STIP1 (Uncharacterized protein) in Gallus gallus

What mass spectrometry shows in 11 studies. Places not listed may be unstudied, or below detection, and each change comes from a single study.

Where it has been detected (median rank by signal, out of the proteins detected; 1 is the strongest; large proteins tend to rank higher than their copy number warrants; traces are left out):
  embryonic fibroblasts  #140 of 2300 (1 study)
  brain  #250 of 6300 (1 study)
  DT40 cells  #200 of 4100 (1 study)
  chondrogenic micromass culture  #240 of 5900 (1 study)
  midbrain  #240 of 5800 (1 study)
  skeletal muscle  #110 of 1000 (1 study)
  bursa of Fabricius (Gallus gallus with Reticuloendotheliosis virus)  #450 of 5600 (1 study)
  breast muscle  #330 of 1300 (1 study)
  liver  #560 of 3300 (2 studies, 300 to 810)

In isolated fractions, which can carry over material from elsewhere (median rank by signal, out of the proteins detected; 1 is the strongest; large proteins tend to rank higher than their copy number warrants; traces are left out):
  DT40 cells, chromatin  #180 of 4200 (1 study)
  pectoralis major muscle, sarcoplasmic reticulum  #310 of 1700 (1 study)

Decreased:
  chondrogenic micromass cultures from chicken embryonic limb bud chondroprogenitor cells; day 15 vs day 1 of chondrogenic culture: 1.6-fold (n=3)
  chondrogenic micromass cultures from chicken embryonic limb bud chondroprogenitor cells; day 6 vs day 1 of chondrogenic culture: 2.8-fold (n=3)

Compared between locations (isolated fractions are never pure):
  Gallus gallus embryo cells; migrasomes (collagen) vs cell body: 1.4-fold lower (n=3)
  Gallus gallus embryo cells; migrasomes (trypsin) vs cell body: 1.5-fold lower (n=2)